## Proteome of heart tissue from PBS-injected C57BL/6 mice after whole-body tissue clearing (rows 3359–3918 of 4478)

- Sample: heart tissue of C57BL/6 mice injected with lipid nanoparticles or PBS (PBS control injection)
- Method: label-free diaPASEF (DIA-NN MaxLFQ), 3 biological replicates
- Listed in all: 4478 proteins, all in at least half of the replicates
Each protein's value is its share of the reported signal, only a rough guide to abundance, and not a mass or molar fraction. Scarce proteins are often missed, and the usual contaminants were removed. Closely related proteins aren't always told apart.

gene_name	abundance (ppm)	detected_in
Rpl32	19	3/3
Siglec1	19	3/3
Itga8	19	3/3
Ppp2r5e	19	3/3
Osbpl8	19	3/3
Map4k4	19	3/3
Tmem63b	19	3/3
Dcps	19	3/3
Ccz1	19	3/3
Dkc1	19	3/3
Ppp2r3a	19	3/3
Ppfia1	19	3/3
Ablim3	19	3/3
Guk1	19	3/3
Riox1	19	3/3
Diaph2	19	3/3
Sirt4	19	3/3
Map1b	19	3/3
Rdh13	19	3/3
Dgkz	19	3/3
Nr3c1	19	3/3
Map2k6	19	3/3
Sarnp	19	2/3
Pm20d2	19	3/3
Parn	19	3/3
Lamp2	19	3/3
Lamtor1	19	3/3
Parp9	19	3/3
Usp10	19	3/3
Unc45a	19	3/3
Rbm22	19	3/3
Lrrc40	19	3/3
Rnaseh2a	19	3/3
Aass	19	3/3
Prkcsh	19	3/3
Ambp	19	3/3
Tbcc	19	3/3
Gtf3c5	19	3/3
Epn3	19	2/3
Ppp1r9b	19	3/3
Bloc1s4	19	3/3
Alpk3	19	3/3
Pelp1	19	3/3
Xab2	19	3/3
Erlin1	19	3/3
Tmod4	19	3/3
Bcap31	19	3/3
Gatd1	19	3/3
Parp3	18	3/3
Mafk	18	2/3
Srsf6	18	2/3
Acbd5	18	3/3
Lsm2	18	3/3
Arfgef2	18	3/3
Gne	18	3/3
Adcy5	18	3/3
Tbk1	18	2/3
Adpgk	18	3/3
Evpl	18	3/3
Dbnl	18	3/3
Lipt1	18	3/3
AI182371	18	3/3
Vamp3/Vamp2	18	3/3
Fam91a1	18	3/3
Mtmr9	18	3/3
Rpia	18	3/3
Ccdc9	18	3/3
Cwc22	18	3/3
Ctnnbl1	18	3/3
Fto	18	3/3
Dera	18	3/3
Ptprc	18	3/3
Lss	18	3/3
Prpf4	18	3/3
Ggps1	18	3/3
Hook1	18	3/3
Arhgap31	18	3/3
Sult1d1	18	3/3
Sar1a	18	3/3
Hacl1	18	3/3
Rasal2	18	3/3
Ublcp1	18	3/3
Polr2j	18	3/3
Vipas39	18	3/3
Sh3bgr	18	3/3
Slc9a6	18	3/3
Tbcd	18	3/3
Prpf38b	18	3/3
Itpr1	18	3/3
Gramd4	18	3/3
Mprip	18	3/3
Hsd3b3	18	3/3
Hspb7	18	3/3
Rnmt	18	3/3
Thumpd1	18	3/3
Diablo	18	3/3
Arhgap5	18	3/3
Vamp7	18	3/3
Tcof1	18	3/3
Tecpr1	18	3/3
Fam20b	18	3/3
Abhd5	18	3/3
Srrm2	18	3/3
Slain2	18	3/3
Adam17	18	3/3
Zw10	18	3/3
Prkg1	18	3/3
Rftn2	18	3/3
Col12a1	18	3/3
Snx8	18	3/3
Babam2	18	3/3
Niban1	18	3/3
Timp3	18	2/3
Nup88	18	3/3
Cela3b	18	3/3
Rft1	18	3/3
Pcolce	18	3/3
Ttc33	18	2/3
Ap3s2	17	3/3
Coq4	17	3/3
Smc2	17	3/3
Cdc37l1	17	3/3
Galnt1	17	3/3
Epb41l3	17	2/3
Pld3	17	3/3
Cdnf	17	3/3
Scyl2	17	3/3
Hectd3	17	3/3
Rbp4	17	3/3
Cul7	17	3/3
Ncbp3	17	3/3
Ccdc91	17	3/3
Cox16	17	3/3
Wdr70	17	2/3
Exosc4	17	3/3
Arfgef1	17	3/3
Casp7	17	3/3
Nelfb	17	3/3
Ano6	17	3/3
Cdk12	17	3/3
Dnah10	17	2/3
Rab22a	17	3/3
Fads2	17	3/3
Smg8	17	3/3
Lrch1	17	3/3
Rpl35a	17	3/3
Mboat7	17	3/3
Rnf40	17	3/3
Pgm2	17	3/3
Mfsd10	17	3/3
Icam1	17	3/3
Cyp3a13	17	2/3
Itgav	17	3/3
Gtf3c3	17	3/3
Tbc1d1	17	3/3
Gcat	17	3/3
Prps1	17	3/3
Chuk	17	3/3
Pon2	17	3/3
Hmg20a	17	3/3
Hip1	17	3/3
Arid1a	17	3/3
Antxr2	17	3/3
Elp1	17	3/3
Ehd3	17	3/3
Top3b	17	3/3
Smc6	17	3/3
Spcs3	17	3/3
Ano10	17	3/3
Cog1	17	3/3
Cdh5	17	3/3
Xpnpep3	17	3/3
Rras2	17	3/3
Rimoc1	17	3/3
Abcb6	17	3/3
Metap1d	17	3/3
Pon3	17	3/3
Inpp5b	17	3/3
Fn3krp	17	3/3
Mrpl32	17	2/3
Maea	17	3/3
Setd3	17	3/3
Alox5	17	3/3
Uqcc5	17	3/3
Pitpna	17	3/3
Ddah2	17	3/3
Mcm3	17	3/3
Marchf6	17	3/3
Pigr	16	3/3
Fcgrt	16	3/3
Them6	16	3/3
Rai14	16	3/3
Ddo	16	3/3
Smpx	16	3/3
Nudt16l1	16	3/3
Mto1	16	3/3
Tbc1d9b	16	3/3
Arhgef17	16	3/3
Nipbl	16	3/3
Aldh1a7	16	3/3
Nmi	16	3/3
Atl3	16	3/3
Calcoco1	16	3/3
Tmcc1	16	3/3
Ctbp2	16	3/3
Tpd52	16	3/3
Snrpb2	16	2/3
Ikbkb	16	3/3
Itgb1bp2	16	3/3
Nhlrc1	16	3/3
Slc25a21	16	3/3
Uros	16	2/3
Tapt1	16	3/3
Wdr5	16	3/3
Pycr3	16	3/3
Serac1	16	3/3
Rab33b	16	3/3
Akap8	16	3/3
Commd9	16	3/3
Gimap1	16	3/3
Tmtc3	16	3/3
Mrm1	16	3/3
Dpysl4	16	3/3
Cstb	16	3/3
Elane	16	3/3
Dnajc10	16	3/3
Ipo9	16	3/3
Osgep	16	3/3
Kif1b	16	3/3
Pcm1	16	3/3
Gemin5	16	3/3
Gbp3	16	3/3
Foxred1	16	3/3
Arhgdib	16	3/3
Dtx3l	16	3/3
Nup188	16	3/3
Dffa	16	3/3
Abcf2	16	2/3
Cyp4f14	16	3/3
Maged1	16	3/3
Cd2ap	16	3/3
Dnmt3a	16	3/3
Snx17	16	3/3
Trim3	16	3/3
Nup85	16	3/3
Wars2	16	3/3
Wdr43	16	3/3
Tanc1	16	2/3
Unc119b	16	3/3
Bop1	16	3/3
Stag2	16	3/3
Gmfb	16	3/3
Casp1	16	3/3
Dnajc15	16	3/3
Ace	16	3/3
Tubgcp2	16	3/3
Drap1	16	3/3
Pbld1	16	3/3
Polr2g	16	3/3
Clcc1	16	3/3
Susd2	16	3/3
Apoa2	16	3/3
Mroh1	16	3/3
Pgm2l1	16	3/3
Plekhm2	16	3/3
Snx14	16	3/3
Zer1	16	3/3
Mcmbp	16	3/3
Atp11c	16	3/3
Vps4b	16	3/3
Npr3	16	3/3
Ipo4	16	3/3
Man2a2	16	3/3
Clec14a	16	2/3
Zeb2	15	2/3
Cc2d1a	15	3/3
Deptor	15	3/3
Ndufb1	15	3/3
Aplp2	15	3/3
Vps26b	15	3/3
Arhgap45	15	3/3
Rnf25	15	3/3
Rrm1	15	3/3
Arhgap12	15	3/3
Noa1	15	3/3
Hsd17b7	15	3/3
Wdr48	15	3/3
Tmcc3	15	3/3
Lrp1	15	3/3
Mcm6	15	3/3
Snx24	15	3/3
Hook2	15	3/3
Cog2	15	3/3
Tbce	15	3/3
Smarca2	15	3/3
Rasa3	15	3/3
Fhip1b	15	3/3
Slc25a10	15	3/3
Plekha2	15	3/3
Slc25a36	15	3/3
Akr1c13	15	2/3
Smad3	15	3/3
Sparcl1	15	2/3
Nbea	15	3/3
Cdk6	15	3/3
Iws1	15	3/3
Folh1/Naalad2	15	3/3
E0CYV9	15	3/3
Gnb2	15	3/3
Eif2d	15	2/3
Map2k1/Map2k2	15	3/3
Capg	15	3/3
Lyplal1	15	3/3
Adcy3	15	3/3
Cyp2d22	15	3/3
Gnpnat1	15	3/3
Lman2l	15	2/3
Atrx	15	3/3
Tsc1	15	3/3
Smyd5	15	3/3
Ifi47	15	3/3
Il16	15	3/3
Gdpd1	15	3/3
Pltp	15	2/3
Tbl1x	15	2/3
Sec14l4	15	3/3
Zfand1	15	3/3
Acss3	15	3/3
Zzef1	15	3/3
Prkab1	15	3/3
Mrpl16	15	3/3
Rpl36	15	2/3
Cnn3	15	3/3
Pbrm1	15	2/3
Gmds	15	3/3
Rad23a	15	3/3
Plin1	15	3/3
Cdk2	15	3/3
Ankfy1	15	3/3
Rab3a	15	3/3
Znf516	15	3/3
Thoc1	15	3/3
Tmem9b	15	3/3
Ccnyl1	15	3/3
Ybx1/Ybx3/Ybx2	15	3/3
Cgn	15	3/3
Gucy1a2	15	3/3
Nelfcd	15	3/3
Eps15	15	3/3
Mtmr6	15	2/3
Rab8a	15	3/3
Tnpo2	15	3/3
Ube2h	15	3/3
Nop2	15	3/3
Parp14	15	3/3
Colec12	15	3/3
Raph1	15	3/3
Gaa	15	3/3
Ccar2	14	3/3
Epb42	14	3/3
Ipo8	14	2/3
Adprs	14	3/3
Psip1	14	3/3
Ralbp1	14	2/3
Creb1	14	2/3
Skic3	14	3/3
Rbm34	14	3/3
Usp48	14	3/3
Nrf1	14	3/3
Stx16	14	3/3
Snx15	14	3/3
Agap3	14	3/3
Pde3a	14	3/3
Bysl	14	3/3
Nfkb2	14	3/3
Tbc1d5	14	3/3
Alpl	14	3/3
Specc1	14	2/3
Hdac6	14	3/3
Use1	14	3/3
Actr8	14	3/3
St3gal4	14	3/3
Dym	14	3/3
Ddc	14	3/3
Tab1	14	3/3
Irf3	14	3/3
Cog5	14	3/3
Mrps18b	14	3/3
Eif1ax	14	3/3
Impdh1	14	2/3
Ddx50	14	3/3
Naa20	14	3/3
Pdss2	14	3/3
Ctps2	14	3/3
Cpq	14	3/3
Soat1	14	3/3
Arfip1	14	3/3
Elmo1	14	3/3
Uba6	14	3/3
Enoph1	14	3/3
Pip4p2	14	2/3
Slc25a16	14	3/3
Bin3	14	2/3
Scyl1	14	3/3
Cyria	14	3/3
Zc3hav1	14	3/3
Fbp2	14	3/3
Thg1l	14	3/3
Gng12	14	3/3
Plod1	14	3/3
Spart	14	3/3
Ddx28	14	3/3
Itpkb	14	2/3
Pik3r4	14	3/3
Chkb	14	3/3
Asns	14	3/3
C1ra	14	3/3
Mapk8	14	3/3
Abcb1b/Abcb1a	14	3/3
Ctc1	14	3/3
Kif3b	14	3/3
Zc3h15	14	3/3
Pde8a	14	3/3
Tm9sf3	14	3/3
Eef1e1	14	3/3
Arhgap25	14	3/3
Arrb1	14	3/3
Nudcd2	14	2/3
Gfod1	14	3/3
Mbl1	14	3/3
Mrc2	14	3/3
Col5a1	14	3/3
Camlg	14	2/3
Hmgn5	14	3/3
Asap1	14	3/3
Tfip11	14	2/3
Rala	14	2/3
Gpx7	14	3/3
Pklr	14	3/3
Dhrs13	14	3/3
Lima1	14	3/3
Lyz2	14	3/3
Gak	13	3/3
Ighg2b	13	3/3
Eif2b1	13	3/3
Kdsr	13	3/3
Terf2	13	3/3
Arhgap26	13	3/3
Ints7	13	3/3
A1bg	13	3/3
Pisd	13	3/3
Ephb4	13	3/3
Uevld	13	3/3
Pitpnc1	13	3/3
Golph3l	13	3/3
Ppp1r2	13	3/3
Arhgap29	13	2/3
Uchl5	13	3/3
Heatr3	13	3/3
Echdc2	13	3/3
Surf6	13	3/3
Smarcal1	13	3/3
Cd163	13	3/3
Dimt1	13	3/3
Ralgapa2	13	3/3
Cbx5	13	3/3
Pard3	13	3/3
Bnip3l	13	3/3
Hspa13	13	3/3
Fads1	13	2/3
Hemk2	13	3/3
Npc1	13	3/3
Pik3c2a	13	3/3
Fen1	13	2/3
Lsm14b	13	2/3
S100a11	13	3/3
Tyk2	13	2/3
Cpsf6	13	3/3
Trim65	13	3/3
Cldn3	13	2/3
Rabl3	13	2/3
Kcp	13	3/3
Cert1	13	3/3
Elk3	13	3/3
Chchd1	13	3/3
Adgrf5	13	3/3
Nostrin	13	3/3
Septin5	13	3/3
Retsat	13	3/3
Dpyd	13	3/3
Smarca4	13	3/3
Ncdn	13	3/3
Plod3	13	2/3
Rab1a	13	3/3
Mical3	13	3/3
Podn	13	2/3
Itpa	13	3/3
Paox	13	3/3
Cyp2c65	13	3/3
Npr2	13	3/3
Lrg1	13	3/3
Bccip	13	3/3
Cdc23	13	2/3
Tra2a	13	3/3
Mycbp	13	2/3
Atp6v0a1	13	2/3
Urah	13	3/3
Gnb4	13	3/3
Scfd2	13	3/3
Odf2	13	3/3
Llgl1	13	3/3
Ubr2	13	3/3
Ric1	13	3/3
Rragb/Rraga	13	3/3
Agxt	13	3/3
Ube4a	13	3/3
Llgl2	13	3/3
Dpep1	13	2/3
Cyp2j5	13	3/3
Fam32a	12	3/3
Cma1	12	3/3
Psmf1	12	3/3
Arhgap17	12	3/3
Dennd3	12	3/3
Chdh	12	3/3
Rnf207	12	3/3
Plekha1	12	3/3
Keap1	12	3/3
Med23	12	3/3
Nucb2	12	2/3
Akap13	12	3/3
Rhpn2	12	3/3
Map2k4	12	3/3
FAM120A	12	3/3
Treml1	12	3/3
Ddx47	12	3/3
Dhx16	12	3/3
Pi4k2a	12	3/3
Cnot10	12	2/3
Lyar	12	3/3
Npnt	12	2/3
Vezt	12	3/3
Alkbh7	12	2/3
Hfe	12	2/3
Cbr3	12	3/3
Slc67a1	12	3/3
Ebna1bp2	12	3/3
Ccser2	12	3/3
Tradd	12	3/3
Sts	12	3/3
Itsn2	12	2/3
Ankle2	12	3/3
Rrs1	12	3/3
Emc9	12	3/3
Rabggtb	12	3/3
Casq1	12	2/3
Gusb	12	3/3
Ctcf	12	3/3
Phip	12	3/3
Zswim8	12	3/3